Lipids in blood plasma from a human control donor in a Coats disease study

Coats disease is a retinal vascular disorder in which abnormal, leaky retinal vessels deposit lipid-rich exudates under the retina. This lipidomics study set out to characterize those exudates, and it also sampled blood plasma from people without the disease as a comparison. This plasma comes from one such control donor and was analysed by reversed-phase liquid chromatography with mass spectrometry in positive ion mode.

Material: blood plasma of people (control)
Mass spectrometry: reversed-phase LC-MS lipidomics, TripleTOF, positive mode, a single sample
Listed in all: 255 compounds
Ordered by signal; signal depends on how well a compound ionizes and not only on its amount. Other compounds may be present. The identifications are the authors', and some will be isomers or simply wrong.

PC 34:2
PC 36:4
PC 36:2
PC 34:1
PC 36:3
LPC 16:0
PC 38:4
SM 34:1
TG 52:3
LPC 18:2
TG 52:4
CE 18:2
LPC 18:1
TG 52:2
SM 42:2
TG 54:5
TG 54:4
CE 20:4
TG 54:6
TG 52:5
TG 50:3
TG 50:2
TG 54:3
SM 32:1
PC 32:0
SM 41:1
TG 50:4
LPC 20:4
TG 54:7
CE 18:1
PE 34:0
TG 56:7
TG 50:1
LPC 18:0
LPC 20:5
TG 56:6
LPC P-18:0
TG 48:2
PE P-38:4
TG 52:6
TG 56:8
SM 41:2
TG 52:1
SM 42:4
TG 48:1
LPC 20:3
SM 34:0
SM 42:1
TG 54:2
SM 38:2
PC 38:7
TG 48:3
TG 56:5
CE 20:3
CE 22:6
PE P-36:4
PC 35:4
LPC 22:6
CE 20:5
SM 34:2
SM 39:1
TG 51:3
TG 50:5
PC 34:4
PE 38:4
LPC 16:1
TG 53:4
PE P-36:2
SM 40:1
TG 51:2
LPE 18:2
TG 53:3
LPE 20:4
TG 54:8
PC 34:3
PC 36:6
PE 38:5
LPC 22:5
PE 36:3
TG 51:4
SM 44:1
PE P-40:6
TG 58:8
CE 16:0
TG 46:2
PE 36:2
SM 43:1
TG 56:9
PE P-38:6
PC 37:5
TG 58:9
SM 43:2
DG 36:3
PC 37:2
PC 38:6
DG 36:4
LPC 18:3
PE P-34:2
TG 50:0
PE 36:4
LPE 18:1
LPE 18:0
TG 46:1
SM 37:1
TG 58:10
LPC 15:0
TG 58:7
TG 53:5
PC 40:9
TG 53:2
PE 38:6
TG 48:0
PE P-40:5
TG 56:4
DG 36:2
LPC 14:0
CE 18:0
PC 36:0
TG 52:7
PE 34:2
SM 39:2
TG 54:1
PE 34:1
PC 38:3
TG 49:2
LPE 22:6
PE 40:6
TG 49:1
TG 49:3
SM 40:2
LPC 22:4
PC 42:10
SM 33:1
PC 38:1
PC 42:9
TG 46:3
TG 56:3
TG 53:0
SM 30:1
TG 44:1
LPC 19:0
LPC 20:1
TG 51:5
SM 37:2
LPE 22:5
PC 32:2
LPE 16:0
PE P-40:4
SM 35:2
PC P-38:4
TG 46:0
LPC 17:1
PE P-34:1
TG 60:10
TG 44:2
SM 40:4
CE 16:1
DG 34:2
MG 18:0
TG 52:0
TG 58:11
SM 31:1
LPC 20:0
DG 38:5
PE P-36:1
LPC 24:0
TG 55:5
TG 56:2
TG 55:6
DG 36:0
TG 56:10
TG 60:11
SM 44:2
PE P-36:5
SM 35:1
TG 40:0
PC P-44:4
DG 38:6
TG 60:9
PC 40:8
TG 57:8
PC 32:3
DG 36:5
TG 56:1
DG 36:1
PC 40:2
SM 33:2
PC 42:5
PC 34:5
TG 54:9
DG 34:3
TG 42:1
TG 42:0
SM 38:4
TG 58:3
SM 36:1
CE 20:1
TG 58:4
TG 54:0
SM 38:1
SM 30:0
TG 60:12
DG 34:0
TG 42:2
TG 58:2
TG 60:3
TG 59:3
CE 18:3
DG 32:2
TG 59:2
LPC 22:1
DG 38:4
LPC 22:0
DG 32:1
PC 38:0
DG 38:3
DG 32:0
PE 36:0
TG 58:1
TG 60:6
TG 60:4
LPC 26:1
TG 60:5
DG 40:5
TG 60:2
TG 59:7
TG 62:3
TG 62:11
MG 18:1
TG 58:12
DG 40:7
DG 38:2
DG 35:2
LPC 22:2
DG 40:8
SM 37:0
DG 40:6
TG 62:12
TG 60:13
TG 62:5
TG 40:1
TG 53:1
LPC 23:0
TG 64:7
CE 24:1
TG 62:9
TG 62:6
TG 60:1
SM 35:0
LPC 24:1
TG 64:8
TG 62:14
TG 62:2
TG 57:1
TG 62:7

Phosphatidylcholines lead the list, with PC 34:2 and PC 36:4 on top, followed by lysophosphatidylcholines, sphingomyelin SM 34:1, triglycerides such as TG 52:3 and linoleoyl cholesteryl ester (CE 18:2). Together these are the main lipids carried on plasma lipoproteins. Choline-containing lipids ionize especially well in positive mode, so intensities are not comparable across lipid classes, and a single donor may not represent control plasma in general.